Proximity partners of wild-type Ku70-BioID2 in human Flp-In T-REx 293 cells

Ku70 (encoded by XRCC6) pairs with Ku80 to form the Ku heterodimer, which binds broken DNA ends and starts repair by non-homologous end joining. Here wild-type Ku70 was fused to the BioID2 biotin ligase and expressed from a doxycycline-inducible locus in human embryonic kidney-derived T-REx 293 cells. The fusion biotinylates proteins that come close to it, and these were captured on streptavidin beads after biotin feeding. The comparison is against parental cells that carry no fusion, so only endogenously biotinylated and bead-binding proteins are expected on that side.

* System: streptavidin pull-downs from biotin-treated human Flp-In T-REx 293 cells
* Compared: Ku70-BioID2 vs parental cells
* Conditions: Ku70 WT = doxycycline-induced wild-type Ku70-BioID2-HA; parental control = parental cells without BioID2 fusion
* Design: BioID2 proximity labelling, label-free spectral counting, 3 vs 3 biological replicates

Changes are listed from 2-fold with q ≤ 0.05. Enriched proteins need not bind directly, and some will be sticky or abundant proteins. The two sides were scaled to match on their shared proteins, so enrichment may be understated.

Of 942 proteins tested, 7 were enriched.

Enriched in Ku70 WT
Gene,Fold,Consistent replicates
XRCC6,13-fold,3/3
H2AZ1/H2AZ2,8.6-fold,3/3

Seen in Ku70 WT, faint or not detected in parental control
Symbol,Replicates detected
MKI67,3/3
NCL,3/3
TMPO,3/3
UBB/UBC/RPS27A/…,3/3
ILF3,3/3

Ku70 itself is the most enriched protein, as expected for the bait, and is followed by nuclear and nucleolar proteins such as histone H2A.Z, Ki-67, nucleolin, lamina-associated polypeptide 2 and ILF3. ILF3 (NF90) is a known Ku-associated protein. Proximity labelling marks neighbours within a short radius over many hours, so enriched proteins need not bind Ku70 directly.